## CCDC47, PAT complex subunit CCDC47 in Homo sapiens (entries 1 to 239 of 958)

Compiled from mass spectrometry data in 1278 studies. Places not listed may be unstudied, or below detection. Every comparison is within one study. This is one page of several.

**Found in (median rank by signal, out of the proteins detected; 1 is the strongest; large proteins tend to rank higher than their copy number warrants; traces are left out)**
  NUGC-4 cells; rank 76 of 2300 (1 study)
  MKN45 cells; rank 130 of 2400 (1 study)
  lung microvascular endothelial cells; rank 220 of 4600 (1 study)
  HFE145 cells; rank 180 of 2400 (1 study)
  proximal tubular epithelial cells; rank 360 of 6400 (1 study)
  OV231 cells; rank 400 of 7200 (1 study)
  PEO1 cells; rank 380 of 6300 (1 study)
  KYSE-270 cells; rank 480 of 8300 (1 study)
  Hs 578T cells; rank 410 of 5800 (1 study)
  naive pluripotent stem cells; rank 360 of 4300 (1 study)
  LGG275 astrocytoma cells; rank 410 of 5300 (1 study)
  BxPC-3 cells; rank 340 of 3300 (3 studies, 340 to 1100)
  intermediate monocytes; rank 390 of 4100 (1 study)
  1321N1 cells; rank 630 of 11000 (1 study)
  HFFF-TERT fibroblasts (Homo sapiens with Human betaherpesvirus 5); rank 530 of 7000 (2 studies, 430 to 620)
  cultured cancer cells; rank 630 of 8300 (1 study)
  293T cells (Homo sapiens with Severe acute respiratory syndrome coronavirus 2); rank 600 of 7600 (1 study)
  bile duct; rank 480 of 4600 (1 study)
  SF188 cells; rank 380 of 2800 (1 study)
  143B cells; rank 480 of 4500 (1 study)
  bladder cancer cell lines; rank 500 of 4900 (1 study)
  RD cells (Homo sapiens with Enterovirus A71); rank 370 of 2600 (1 study)
  A549 cells (Homo sapiens with Human adenovirus C serotype 5); rank 550 of 5600 (1 study)
  HLE-B3 cells; rank 510 of 4600 (1 study)
  TT cells; rank 680 of 8100 (1 study)
  pericytes (Homo sapiens with Severe acute respiratory syndrome coronavirus 2); rank 610 of 6500 (1 study)
  bone marrow stromal stem cells; rank 470 of 3700 (1 study)
  SCaBER cells; rank 580 of 5400 (1 study)
  SK-MEL-28 cells; rank 660 of 7000 (2 studies, 520 to 800)
  TIG-3 cells; rank 640 of 6700 (1 study)
  SU.86.86 cells; rank 710 of 7900 (1 study)
  RH36 cells; rank 520 of 4300 (1 study)
  LS180 cells; rank 840 of 11000 (1 study)
  D283 Med cells; rank 800 of 9600 (1 study)
  N/TERT-1 keratinocytes; rank 680 of 6900 (1 study)
  hepatic stellate cells; rank 670 of 6400 (1 study)
  endothelial cells; rank 550 of 4300 (1 study)
  renal proximal tubular epithelial cells (Homo sapiens with BK polyomavirus); rank 730 of 7500 (1 study)
  293T cells; rank 620 of 5400 (2 studies, 590 to 650)
  SK-N-BE(2) cells (Homo sapiens with Human alphaherpesvirus 3); rank 640 of 5600 (1 study)
  ERα-CALUX cells; rank 590 of 4700 (1 study)
  cervical squamous cell carcinoma cells; rank 690 of 6300 (1 study)
  SW1990 cells; rank 740 of 7000 (1 study)
  PSN1 cells; rank 840 of 8900 (1 study)
  MCF7 and T47D cells; rank 770 of 7400 (1 study)
  astrocytes (Homo sapiens with Human immunodeficiency virus 1 with Severe acute respiratory syndrome coronavirus 2); rank 670 of 5600 (1 study)
  Huh7 cells (Homo sapiens with SARS coronavirus); rank 720 of 6500 (1 study)
  prostate cancer cells; rank 760 of 7100 (3 studies, 210 to 1700)
  renal proximal tubular epithelial cells; rank 780 of 7500 (1 study)
  pericytes (Homo sapiens with Human immunodeficiency virus 1 with Severe acute respiratory syndrome coronavirus 2); rank 720 of 6500 (1 study)
  HCC38 cells; rank 280 of 960 (1 study)
  NCI-H1568 cells; rank 760 of 7200 (1 study)
  VM-Cub-1 cells; rank 440 of 2400 (1 study)
  HEK293T cells (Homo sapiens with Severe acute respiratory syndrome coronavirus 2); rank 660 of 5200 (1 study)
  TEX cells; rank 750 of 6800 (1 study)
  SK-N-BE(2)-C cells; rank 620 of 4700 (1 study)
  bone marrow plasma cells; rank 640 of 4900 (2 studies, 390 to 890)
  RPMI-8226 cells; rank 640 of 4900 (3 studies, 480 to 1200)
  OVCAR-3 cells; rank 800 of 7300 (3 studies, 640 to 1600)
  astrocytes (Homo sapiens with Severe acute respiratory syndrome coronavirus 2); rank 700 of 5600 (1 study)
  metastatic pancreatic ductal adenocarcinoma tumor; rank 780 of 7000 (1 study)
  EGI-1 cells; rank 720 of 5800 (1 study)
  Huh7 cells; rank 800 of 7000 (12 studies, middle half 650 to 1200)
  MDA-MB-435 cells; rank 430 of 2000 (1 study)
  neuroblastoma cells; rank 600 of 3800 (1 study)
  MEL202 R625G-DEG cells; rank 870 of 7900 (1 study)
  fibroblasts (Homo sapiens with Human betaherpesvirus 5); rank 820 of 6900 (1 study)
  retinal pigment epithelium; rank 840 of 7100 (1 study)
  PC-3 and PC-3M cells; rank 510 of 2600 (1 study)
  Huh7 cells (Homo sapiens with MERS coronavirus); rank 820 of 6900 (1 study)
  Ewing sarcoma cells; rank 860 of 7300 (1 study)
  KM12L4a cells; rank 760 of 5600 (1 study)
  U251 cells; rank 740 of 5400 (3 studies, 730 to 1800)
  gastric cancer cell lines; rank 880 of 7500 (1 study)
  BeWo b30 cells; rank 640 of 4000 (1 study)
  HSMM-C3 cells; rank 650 of 4100 (1 study)
  GAMG cells; rank 860 of 7000 (2 studies, 720 to 990)
  HBLAK cells; rank 510 of 2400 (1 study)
  Huh7 cells (Homo sapiens with Severe acute respiratory syndrome coronavirus 2); rank 810 of 5900 (2 studies, 430 to 1200)
  Calu-3 cells (Homo sapiens with Severe acute respiratory syndrome coronavirus 2); rank 910 of 7400 (4 studies, 680 to 1600)
  SK-N-SH cells (Homo sapiens with Severe acute respiratory syndrome coronavirus 2); rank 720 of 4600 (1 study)
  urothelial cells (Homo sapiens with BK polyomavirus); rank 920 of 7500 (1 study)
  HFF-1 cells (Homo sapiens with Human betaherpesvirus 5); rank 760 of 5100 (1 study)
  valve interstitial cells; rank 940 of 7600 (1 study)
  LNCaP AI cells; rank 880 of 6700 (1 study)
  urothelial tumor cells; rank 660 of 3700 (1 study)
  NUGC cells; rank 510 of 2200 (1 study)
  BT-20 cells; rank 850 of 6000 (2 studies, 560 to 1100)
  DKFZ-BT40 cells; rank 820 of 5600 (1 study)
  GSC456 glioblastoma stem cells; rank 920 of 7000 (1 study)
  urothelial cells; rank 950 of 7500 (1 study)
  iPSC-derived astrocytes (Homo sapiens with JC polyomavirus); rank 960 of 7600 (1 study)
  GP2d cells; rank 870 of 6200 (1 study)
  SNU-C5 cells (Homo sapiens with Escherichia coli); rank 1100 of 9100 (1 study)
  myospheres; rank 550 of 2500 (1 study)
  MEG-01 cells; rank 950 of 7300 (2 studies, 680 to 1200)
  bronchial epithelial cells (Homo sapiens with Severe acute respiratory syndrome coronavirus 2); rank 820 of 5400 (1 study)
  OCI-Ly1 cells; rank 1000 of 7900 (1 study)
  pancreas; rank 670 of 3600 (6 studies, 500 to 1900)
  colorectal cancer organoids; rank 890 of 6200 (3 studies, 650 to 1100)
  internal thoracic artery endothelial cells; rank 620 of 3000 (1 study)
  hTERT-BJ-5ta fibroblasts; rank 540 of 2300 (1 study)
  glioma stem cells; rank 950 of 7000 (3 studies, 280 to 1400)
  fibroblasts (Homo sapiens with Murine respirovirus); rank 970 of 7300 (1 study)
  H441 cells; rank 990 of 7600 (3 studies, 630 to 1900)
  fibroblasts (Homo sapiens with human cytomegalovirus); rank 920 of 6600 (1 study)
  pericytes; rank 920 of 6500 (1 study)
  MKL-1 cells (Homo sapiens with Merkel cell polyomavirus); rank 710 of 3900 (1 study)
  ovarian clear cell carcinoma cells; rank 890 of 6100 (1 study)
  glioblastoma stem cells; rank 620 of 2900 (2 studies, 560 to 680)
  kidney tubular epithelial cells; rank 1100 of 9200 (1 study)
  RC-K8 cells; rank 1000 of 7800 (1 study)
  MRC-5 cells (Homo sapiens with Simian adenovirus Y25 with Severe acute respiratory syndrome coronavirus 2); rank 900 of 5900 (1 study)
  SNU-C5 cells; rank 1000 of 8000 (1 study)
  KBM-7 cells; rank 1000 of 7500 (1 study)
  Calu-3 cells; rank 1000 of 7400 (2 studies, 470 to 1500)
  CHME3 cells; rank 720 of 3800 (1 study)
  induced hepatocytes; rank 890 of 5900 (1 study)
  CHP-212 cells; rank 510 of 1900 (1 study)
  bronchial epithelial cells (Homo sapiens with Severe acute respiratory syndrome-related coronavirus); rank 860 of 5400 (1 study)
  RD cells; rank 1000 of 7700 (2 studies, 740 to 1300)
  HMy2.C1R cells; rank 1000 of 7700 (1 study)
  WPMY-1 cells; rank 650 of 3100 (1 study)
  PC-3 cells; rank 910 of 5800 (10 studies, middle half 720 to 1200)
  MCF7 cells; rank 770 of 4200 (34 studies, middle half 480 to 960)
  hCMEC/D3 cells; rank 880 of 5500 (2 studies, 210 to 1600)
  OMM2.3 cells; rank 690 of 3300 (1 study)
  liver sinusoidal endothelial cells; rank 1000 of 6800 (1 study)
  DKFZ-BT66 cells; rank 920 of 5700 (1 study)
  enteroids; rank 970 of 6300 (1 study)
  adipocytes; rank 680 of 3000 (1 study)
  craniopharyngioma; rank 740 of 3600 (1 study)
  diffuse intrinsic pontine glioma cells; rank 630 of 2600 (1 study)
  T-REx-293 cells; rank 1000 of 7100 (2 studies, 1000 to 1100)
  urothelial tumoroids; rank 760 of 3800 (1 study)
  induced pluripotent stem cells; rank 1100 of 7200 (19 studies, middle half 950 to 1300)
  KMS-34 cells; rank 850 of 4700 (1 study)
  iPSC-derived astrocytes; rank 1000 of 6800 (4 studies, 800 to 1300)
  OECM-1 cells; rank 1000 of 6700 (1 study)
  liver spheroids; rank 760 of 3700 (2 studies, 660 to 860)
  acute myeloid leukemia cells; rank 820 of 4300 (1 study)
  WM239A cells; rank 1100 of 7200 (1 study)
  SW1710 cells; rank 640 of 2500 (1 study)
  embryonic stem cells; rank 1100 of 7100 (6 studies, 590 to 1900)
  NCI-H660 cells; rank 1200 of 9500 (1 study)
  NCH82 cells; rank 650 of 2600 (1 study)
  patient-derived tumoroids; rank 1000 of 6600 (1 study)
  C-28/I2 cells; rank 790 of 3800 (1 study)
  articular chondrocytes; rank 1100 of 7200 (1 study)
  T24 cells; rank 970 of 5700 (3 studies, 950 to 1500)
  synovial membrane; rank 1100 of 7000 (1 study)
  exocrine pancreas; rank 980 of 5800 (2 studies, 880 to 1100)
  mesangial cells; rank 1100 of 6800 (1 study)
  ABC-1 cells; rank 750 of 3300 (1 study)
  differentiated neural progenitor cells; rank 1000 of 5900 (1 study)
  HCT116 cells; rank 950 of 5300 (33 studies, middle half 810 to 1200)
  KM12 cells; rank 970 of 5500 (2 studies, 610 to 1300)
  SaOS-2 cells; rank 970 of 5400 (2 studies, 510 to 1400)
  neural progenitor cells; rank 1100 of 7300 (3 studies, 700 to 1800)
  QH cells; rank 790 of 3500 (1 study)
  HepAD38 cells; rank 880 of 4400 (1 study)
  embryoid bodies; rank 1100 of 7200 (1 study)
  Caco-2 cells; rank 940 of 4900 (6 studies, 300 to 2700)
  C3A cells; rank 790 of 3400 (1 study)
  EBC-1 cells; rank 950 of 5000 (2 studies, 580 to 1300)
  KM12C cells; rank 1100 of 6800 (1 study)
  cancer-associated fibroblasts; rank 1100 of 6700 (2 studies, 820 to 1400)
  THP-1 cells (Homo sapiens with Semliki Forest virus); rank 950 of 4900 (1 study)
  double-positive cells; rank 1000 of 5800 (1 study)
  H4 neuroglioma cells; rank 800 of 3500 (1 study)
  PNT1A cells; rank 1000 of 5300 (1 study)
  neural stem cells; rank 1300 of 8400 (2 studies, 1100 to 1400)
  A549 cells (Homo sapiens with Influenza A virus); rank 1200 of 7100 (4 studies, 700 to 1700)
  HCCLM3 cells; rank 1100 of 5800 (1 study)
  H4 cells; rank 990 of 5100 (1 study)
  SUM159PT cells; rank 1000 of 5600 (6 studies, 760 to 1400)
  RERF-LC-KJ cells; rank 790 of 3300 (1 study)
  HEK293 Flp-In cells; rank 1300 of 8400 (1 study)
  LNCaP cells; rank 980 of 5000 (8 studies, middle half 600 to 1000)
  Kasumi-1 cells; rank 1000 of 5200 (2 studies, 870 to 1100)
  SKOV3-IP1 cells; rank 1100 of 6300 (1 study)
  glioblastoma cells; rank 1100 of 6400 (5 studies, 730 to 1900)
  WM-266-4 cells; rank 690 of 2500 (1 study)
  placenta barrier model; rank 1200 of 7000 (1 study)
  placental villi (Homo sapiens with Zika virus); rank 790 of 3200 (1 study)
  MD55A3 cells; rank 1200 of 7700 (1 study)
  low-grade serous ovarian carcinoma cell lines; rank 1000 of 5500 (1 study)
  MM6 cells; rank 1100 of 5900 (1 study)
  BPH1 cells; rank 560 of 1600 (1 study)
  MO3.13 cells; rank 700 of 2400 (2 studies, 350 to 1000)
  CuFi-5 cells; rank 860 of 3700 (1 study)
  OCI cells; rank 760 of 2900 (1 study)
  22Rv1 cells; rank 1000 of 5100 (8 studies, middle half 900 to 1800)
  peripheral blood AML blasts; rank 1100 of 5500 (1 study)
  A673 cells; rank 1100 of 5900 (2 studies, 940 to 1200)
  K562 cells; rank 1100 of 6000 (22 studies, middle half 950 to 1600)
  RKO cells; rank 1100 of 5600 (8 studies, middle half 890 to 1100)
  bronchial epithelial cells; rank 970 of 4600 (2 studies, 910 to 1000)
  A549-ACE2 cells (Homo sapiens with Severe acute respiratory syndrome-related coronavirus); rank 1100 of 5700 (1 study)
  LS1034 cells; rank 1300 of 7900 (1 study)
  colon cancer cells; rank 1100 of 6100 (1 study)
  CHLA-266 cells; rank 760 of 2700 (1 study)
  MDA-MB-468 cells; rank 1100 of 5600 (5 studies, 860 to 1300)
  neurons; rank 1100 of 5800 (1 study)
  KG-1a cells; rank 1100 of 6000 (1 study)
  MV4-11 cells; rank 1200 of 6300 (6 studies, 670 to 2100)
  HFF cells infected with parasites (Toxoplasma gondii with Homo sapiens); rank 930 of 4000 (1 study)
  HFFF-TERT fibroblasts; rank 1200 of 6900 (2 studies, 1000 to 1400)
  HFFF-TERT fibroblasts (Homo sapiens with Vaccinia virus); rank 1200 of 6900 (2 studies, 1000 to 1400)
  pluripotent stem cells; rank 1100 of 5600 (1 study)
  HEK293 cells; rank 1100 of 5700 (50 studies, middle half 860 to 1400)
  CD4+ T cells; rank 1300 of 7700 (3 studies, 800 to 2100)
  JHOC-5 cells; rank 1200 of 6900 (2 studies, 1000 to 1400)
  pancreatic neuroendocrine neoplasm; rank 1200 of 7000 (1 study)
  HUVEC; rank 1100 of 6000 (7 studies, 720 to 2100)
  NB1 cells; rank 1300 of 8300 (2 studies, 1000 to 1700)
  BLM cells; rank 1300 of 7700 (1 study)
  prostate cancer organoids; rank 1200 of 7100 (1 study)
  patient-derived glioblastoma cells; rank 950 of 4100 (1 study)
  MDA-MB-415 cells; rank 950 of 4000 (1 study)
  Mono-Mac-6 cells; rank 1200 of 6000 (1 study)
  intestinal epithelial cell monolayers; rank 1100 of 5500 (1 study)
  A549-ACE2 cells (Homo sapiens with Severe acute respiratory syndrome coronavirus 2); rank 1100 of 5700 (3 studies, 1100 to 1200)
  451Lu cells; rank 940 of 4000 (1 study)
  placental villi; rank 850 of 3200 (1 study)
  HMC3 cells; rank 1300 of 8100 (2 studies, 610 to 2100)
  pancreatic cancer cells; rank 1200 of 6300 (3 studies, 330 to 2800)
  lymphoblastoid cells; rank 900 of 3600 (2 studies, 860 to 950)
  iPSC-derived endothelial cells; rank 1200 of 6700 (1 study)
  LS174T cells; rank 1000 of 4700 (2 studies, 630 to 1400)
  OE33 cells; rank 1000 of 4600 (2 studies)
  Ewing sarcoma xenograft tumors (Homo sapiens with Mus musculus); rank 1100 of 5600 (1 study)
  iPSC-derived cardiac cells; rank 1300 of 6800 (1 study)
  WaGa cells (Homo sapiens with Merkel cell polyomavirus); rank 980 of 4200 (1 study)
  HFF-1 cells (Homo sapiens with Monkeypox virus); rank 840 of 3000 (1 study)
  OV81.2 cells; rank 1300 of 7200 (1 study)
  Ramos cells; rank 1100 of 5500 (4 studies, 950 to 1900)
  A549-ACE2 cells; rank 1200 of 5700 (3 studies, 1100 to 1200)
  iPSC-derived cardioids; rank 1000 of 4600 (1 study)